# Whole-cell proteome of the human OVSAHO ovarian cancer cell line [1-236 of 4968]

OVSAHO is a human ovarian cancer cell line used as a model of high-grade serous carcinoma. The cells were grown in RPMI medium with fetal bovine serum. Whole-cell lysates made in boiling SDS buffer were digested with trypsin and analysed by label-free data-independent acquisition mass spectrometry, within a panel of nine ovarian cancer lines.

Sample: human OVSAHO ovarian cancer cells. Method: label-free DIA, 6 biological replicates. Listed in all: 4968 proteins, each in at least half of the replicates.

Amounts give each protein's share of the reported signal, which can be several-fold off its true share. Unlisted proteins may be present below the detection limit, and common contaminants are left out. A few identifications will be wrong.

H2AX (Histone H2AX): 5%; EEF1A2 (Elongation factor 1-alpha 2): 2.9%; POTEF/ACTB/ACTG1/… (POTE ankyrin domain family member F): 2.2%; H4C1 (Histone H4): 2%; ACTB/ACTG1 (Actin, cytoplasmic 1): 1.7%; H1-4/H1-3/H1-2 (Histone H1.4): 1.2%; HSP90AB1 (Heat shock protein HSP 90-beta): 1.1%; PRDX6 (Peroxiredoxin-6): 0.83%; EEF1A1 (Elongation factor 1-alpha 1): 0.73%; GAPDH (Glyceraldehyde-3-phosphate dehydrogenase): 0.7%; LDHA (L-lactate dehydrogenase A chain): 0.67%; PFN1 (Profilin-1): 0.64%; CALR (Calreticulin): 0.64%.
H2BC12/H2BC12L/H2BC5/… (Histone H2B type 1-K): 0.6%; HSPE1 (10 kDa heat shock protein, mitochondrial): 0.55%; LDHB (L-lactate dehydrogenase B chain): 0.53%; ATP5F1B (ATP synthase F(1) complex subunit beta, mitochondrial): 0.52%; PKM (Pyruvate kinase PKM): 0.5%; HSPA9 (Stress-70 protein, mitochondrial): 0.45%; HSPA8 (Heat shock cognate 71 kDa protein): 0.45%; HSPB1 (Heat shock protein beta-1): 0.44%; MDH2 (Malate dehydrogenase, mitochondrial): 0.41%; RPSA (Small ribosomal subunit protein uS2): 0.41%; ENO1 (Alpha-enolase): 0.4%; PRDX1 (Peroxiredoxin-1): 0.37%; PRDX5 (Peroxiredoxin-5, mitochondrial): 0.36%.
HSPA1A/HSPA1B (Heat shock 70 kDa protein 1A): 0.36%; PPIA (Peptidyl-prolyl cis-trans isomerase A): 0.33%; ATP5F1A (ATP synthase F(1) complex subunit alpha, mitochondrial): 0.33%; RPS27A (Ubiquitin-ribosomal protein eS31 fusion protein): 0.32%; HSPA5 (Endoplasmic reticulum chaperone BiP): 0.31%; VDAC2 (Non-selective voltage-gated ion channel VDAC2): 0.3%; HNRNPA2B1 (Heterogeneous nuclear ribonucleoproteins A2/B1): 0.3%; HSPA1L (Heat shock 70 kDa protein 1-like): 0.3%; MIF (Macrophage migration inhibitory factor): 0.29%; VIM (Vimentin): 0.28%; AHCY (Adenosylhomocysteinase): 0.28%; GPI (Glucose-6-phosphate isomerase): 0.27%; HNRNPA1 (Heterogeneous nuclear ribonucleoprotein A1): 0.27%.
PRKCSH (Glucosidase 2 subunit beta): 0.27%; HSPD1 (60 kDa heat shock protein, mitochondrial): 0.27%; ANXA5 (Annexin A5): 0.26%; YWHAZ (14-3-3 protein zeta/delta): 0.26%; ALDOA (Fructose-bisphosphate aldolase A): 0.25%; RAN (GTP-binding nuclear protein Ran): 0.24%; EEF1D (Elongation factor 1-delta): 0.23%; TUBA1C (Tubulin alpha-1C chain): 0.23%; RPS25 (Small ribosomal subunit protein eS25): 0.22%; HSP90B1 (Endoplasmin): 0.22%; TUBB (Tubulin beta chain): 0.21%; KRT18 (Keratin, type I cytoskeletal 18): 0.21%; FAU (Ubiquitin-like FUBI-ribosomal protein eS30 fusion protein): 0.21%.
TUBB4A/TUBB/TUBB4B/… (Tubulin beta-4A chain): 0.2%; GSTP1 (Glutathione S-transferase P): 0.19%; ACTA1 (Actin, alpha skeletal muscle): 0.19%; AKR1B1 (Aldo-keto reductase family 1 member B1): 0.19%; TMSB4X (Thymosin beta-4): 0.19%; TGM2 (Protein-glutamine gamma-glutamyltransferase 2): 0.18%; H2BC26 (Histone H2B type 3-B): 0.18%; CANX (Calnexin): 0.18%; EEF1G (Elongation factor 1-gamma): 0.18%; RPL27A (Large ribosomal subunit protein uL15): 0.18%; PRDX2 (Peroxiredoxin-2): 0.17%; RACK1 (Small ribosomal subunit protein RACK1): 0.17%; SLC25A3 (Solute carrier family 25 member 3): 0.17%.
PSME1 (Proteasome activator complex subunit 1): 0.17%; PDIA3 (Protein disulfide-isomerase A3): 0.17%; CFL1 (Cofilin-1): 0.16%; RPS19 (Small ribosomal subunit protein eS19): 0.16%; EEF2 (Elongation factor 2): 0.16%; RPS18 (Small ribosomal subunit protein uS13): 0.16%; RPL26/RPL26L1 (Large ribosomal subunit protein uL24): 0.16%; NPM1 (Nucleophosmin): 0.16%; ANXA2 (Annexin A2): 0.16%; RPS14 (Small ribosomal subunit protein uS11): 0.16%; KRT8 (Keratin, type II cytoskeletal 8): 0.16%; RPS16 (Small ribosomal subunit protein uS9): 0.15%; TUBA4A/TUBA1C (Tubulin alpha-4A chain): 0.15%.
PGK1 (Phosphoglycerate kinase 1): 0.15%; TPI1 (Triosephosphate isomerase): 0.15%; HSPA6 (Heat shock 70 kDa protein 6): 0.15%; CPNE1 (Copine-1): 0.15%; GSTO1 (Glutathione S-transferase omega-1): 0.15%; PDIA4 (Protein disulfide-isomerase A4): 0.14%; CALU (Calumenin): 0.14%; VPS35 (Vacuolar protein sorting-associated protein 35): 0.14%; NCL (Nucleolin): 0.14%; EEF1B2 (Elongation factor 1-beta): 0.14%; TXN (Thioredoxin): 0.14%; RPS6 (Small ribosomal subunit protein eS6): 0.13%; SRSF3 (Serine/arginine-rich splicing factor 3): 0.13%.
UBA1 (Ubiquitin-like modifier-activating enzyme 1): 0.13%; HSP90AA1 (Heat shock protein HSP 90-alpha): 0.13%; EPPK1 (Epiplakin): 0.13%; PPA2 (Inorganic pyrophosphatase 2, mitochondrial): 0.13%; PPA1 (Inorganic pyrophosphatase): 0.13%; RPS9 (Small ribosomal subunit protein uS4): 0.13%; PPIB (Peptidyl-prolyl cis-trans isomerase B): 0.13%; PHGDH (D-3-phosphoglycerate dehydrogenase): 0.13%; H2AC20/H2AC18 (Histone H2A type 2-C): 0.13%; HNRNPC (Heterogeneous nuclear ribonucleoproteins C1/C2): 0.12%; ASS1 (Argininosuccinate synthase): 0.12%; PTGES3 (Prostaglandin E synthase 3): 0.12%; SLC25A5 (ADP/ATP translocase 2): 0.12%.
PRDX3 (Thioredoxin-dependent peroxide reductase, mitochondrial): 0.12%; MACROH2A1 (Core histone macro-H2A.1): 0.12%; NME1/NME2 (Nucleoside diphosphate kinase A): 0.12%; PTMA (Prothymosin alpha): 0.12%; CS (Citrate synthase, mitochondrial): 0.12%; S100A10 (Protein S100-A10): 0.12%; STIP1 (Stress-induced-phosphoprotein 1): 0.12%; RPS15A (Small ribosomal subunit protein uS8): 0.11%; P4HB (Protein disulfide-isomerase): 0.11%; RPL6 (Large ribosomal subunit protein eL6): 0.11%; RPL13A (Large ribosomal subunit protein uL13): 0.11%; PHB1 (Prohibitin 1): 0.11%; RPL13 (Large ribosomal subunit protein eL13): 0.11%.
ANXA1 (Annexin A1): 0.11%; RPS4X (Small ribosomal subunit protein eS4, X isoform): 0.11%; FBL (rRNA 2'-O-methyltransferase fibrillarin): 0.11%; UBE2V1 (Ubiquitin-conjugating enzyme E2 variant 1): 0.11%; RPS3 (Small ribosomal subunit protein uS3): 0.11%; SND1 (Staphylococcal nuclease domain-containing protein 1): 0.11%; CRIP2 (Cysteine-rich protein 2): 0.11%; CCT8 (T-complex protein 1 subunit theta): 0.1%; RPL4 (Large ribosomal subunit protein uL4): 0.1%; GANAB (Neutral alpha-glucosidase AB): 0.1%; RPL7A (Large ribosomal subunit protein eL8): 0.1%; ATP5MG (ATP synthase F(0) complex subunit g, mitochondrial): 0.1%; VCP (Transitional endoplasmic reticulum ATPase): 0.098%.
RPL7 (Large ribosomal subunit protein uL30): 0.098%; ACTN4 (Alpha-actinin-4): 0.097%; SUB1 (Activated RNA polymerase II transcriptional coactivator p15): 0.097%; HNRNPD (Heterogeneous nuclear ribonucleoprotein D0): 0.096%; STMN1 (Stathmin): 0.096%; PSAT1 (Phosphoserine aminotransferase): 0.095%; RPS7 (Small ribosomal subunit protein eS7): 0.094%; RPS21 (Small ribosomal subunit protein eS21): 0.093%; CTSD (Cathepsin D): 0.092%; RPL23 (Large ribosomal subunit protein uL14): 0.092%; PEBP1 (Phosphatidylethanolamine-binding protein 1): 0.092%; RPS2 (Small ribosomal subunit protein uS5): 0.092%; CMPK1 (UMP-CMP kinase): 0.091%.
AKR1B10 (Aldo-keto reductase family 1 member B10): 0.091%; ACSL3 (Fatty acid CoA ligase Acsl3): 0.089%; H3-7 (Histone H3-7): 0.089%; EIF6 (Eukaryotic translation initiation factor 6): 0.089%; TPM4 (Tropomyosin alpha-4 chain): 0.089%; RPL30 (Large ribosomal subunit protein eL30): 0.089%; HADHB (Trifunctional enzyme subunit beta, mitochondrial): 0.089%; ILF2 (Interleukin enhancer-binding factor 2): 0.088%; RPL15 (Large ribosomal subunit protein eL15): 0.088%; RPL17 (Large ribosomal subunit protein uL22): 0.088%; TAGLN2 (Transgelin-2): 0.087%; HNRNPU (Heterogeneous nuclear ribonucleoprotein U): 0.086%; FLNA (Filamin-A): 0.086%.
RPS13 (Small ribosomal subunit protein uS15): 0.085%; HDGF (Hepatoma-derived growth factor): 0.085%; PA2G4 (Proliferation-associated protein 2G4): 0.085%; PABPC1 (Polyadenylate-binding protein 1): 0.085%; CLIC1 (Chloride intracellular channel protein 1): 0.084%; DDX39A/DDX39B (ATP-dependent RNA helicase DDX39A): 0.084%; CLPP (ATP-dependent Clp protease proteolytic subunit, mitochondrial): 0.084%; HNRNPK (Heterogeneous nuclear ribonucleoprotein K): 0.084%; TPD52L2 (Tumor protein D54): 0.083%; TXNDC12 (Thioredoxin domain-containing protein 12): 0.083%; TRIM28 (Transcription intermediary factor 1-beta): 0.083%; SOD1 (Superoxide dismutase [Cu-Zn]): 0.082%; EIF4A1 (Eukaryotic initiation factor 4A-I): 0.081%.
RPL3 (Large ribosomal subunit protein uL3): 0.081%; LRRC59 (Leucine-rich repeat-containing protein 59): 0.081%; BCAT1 (Branched-chain-amino-acid aminotransferase, cytosolic): 0.08%; RPL18 (Large ribosomal subunit protein eL18): 0.08%; RPLP0 (Large ribosomal subunit protein uL10): 0.08%; VDAC1 (Non-selective voltage-gated ion channel VDAC1): 0.08%; RPL23A (Large ribosomal subunit protein uL23): 0.079%; CCT3 (T-complex protein 1 subunit gamma): 0.078%; SSBP1 (Single-stranded DNA-binding protein, mitochondrial): 0.078%; TUFM (Elongation factor Tu, mitochondrial): 0.078%; HYOU1 (Hypoxia up-regulated protein 1): 0.078%; HSPA4 (Heat shock 70 kDa protein 4): 0.077%; CACYBP (Calcyclin-binding protein): 0.076%.
RPS3A (Small ribosomal subunit protein eS1): 0.075%; UBE2N (Ubiquitin-conjugating enzyme E2 N): 0.075%; NME2 (Nucleoside diphosphate kinase B): 0.075%; ATP1A1 (Sodium/potassium-transporting ATPase subunit alpha-1): 0.075%; MTCH2 (Mitochondrial carrier homolog 2): 0.075%; RBBP4/RBBP7 (Histone-binding protein RBBP4): 0.074%; AK2 (Adenylate kinase 2, mitochondrial): 0.074%; AHNAK (Neuroblast differentiation-associated protein AHNAK): 0.074%; FH (Fumarate hydratase, mitochondrial): 0.074%; RPL8 (Large ribosomal subunit protein uL2): 0.074%; NAMPT (Nicotinamide phosphoribosyltransferase): 0.073%; PHB2 (Prohibitin-2): 0.073%; EIF2S3 (Eukaryotic translation initiation factor 2 subunit 3): 0.073%.
MDH1 (Malate dehydrogenase, cytoplasmic): 0.072%; YBX1 (Y-box-binding protein 1): 0.072%; ATP5PO (ATP synthase peripheral stalk subunit OSCP, mitochondrial): 0.072%; RPS12 (Small ribosomal subunit protein eS12): 0.072%; RPS8 (Small ribosomal subunit protein eS8): 0.071%; H1-3 (Histone H1.3): 0.071%; SNU13 (NHP2-like protein 1): 0.07%; ANXA11 (Annexin A11): 0.069%; NAP1L1 (Nucleosome assembly protein 1-like 1): 0.069%; HNRNPM (Heterogeneous nuclear ribonucleoprotein M): 0.069%; LMAN1 (Protein ERGIC-53): 0.069%; YWHAB (14-3-3 protein beta/alpha): 0.068%; MYL6 (Myosin light polypeptide 6): 0.068%.
LMAN2 (Vesicular integral-membrane protein VIP36): 0.068%; RPL19 (Large ribosomal subunit protein eL19): 0.068%; CCT6A (T-complex protein 1 subunit zeta): 0.068%; LMNA (Prelamin-A/C): 0.068%; RPN1 (Dolichyl-diphosphooligosaccharide--protein glycosyltransferase subunit 1): 0.067%; PDIA6 (Protein disulfide-isomerase A6): 0.067%; VCL (Vinculin): 0.066%; SSR1 (Translocon-associated protein subunit alpha): 0.066%; LGALS1 (Galectin-1): 0.066%; CD47 (Leukocyte surface antigen CD47): 0.065%; LGALS3BP (Galectin-3-binding protein): 0.065%; LAMA5 (Laminin subunit alpha-5): 0.065%; GTF2I (General transcription factor II-I): 0.065%.
RAB7A (Ras-related protein Rab-7a): 0.064%; SFPQ (Splicing factor, proline- and glutamine-rich): 0.064%; CSE1L (Exportin-2): 0.064%; GDI2 (Rab GDP dissociation inhibitor beta): 0.064%; SYNGR2 (Synaptogyrin-2): 0.064%; TKT (Transketolase): 0.064%; CLTC (Clathrin heavy chain 1): 0.063%; TMEM205 (Transmembrane protein 205): 0.063%; PCBD1 (Pterin-4-alpha-carbinolamine dehydratase): 0.063%; DHX9 (ATP-dependent RNA helicase A): 0.063%; COX4I1 (Cytochrome c oxidase subunit 4 isoform 1, mitochondrial): 0.063%; S100A11 (Protein S100-A11): 0.063%; SNRPD3 (Small nuclear ribonucleoprotein Sm D3): 0.063%.
STOML2 (Stomatin-like protein 2, mitochondrial): 0.063%; TIMM23 (Mitochondrial import inner membrane translocase subunit Tim23): 0.063%.

Chaperones are unusually prominent in this line. Among them are endoplasmic reticulum proteins (calreticulin, BiP, endoplasmin and glucosidase 2 subunit beta) and the HSP70 family members HSPA1A/B, HSPA1L and mitochondrial HSPA9. Mitochondrial proteins such as ATP synthase subunits, malate dehydrogenase 2, VDAC2 and peroxiredoxin-5 also rank high.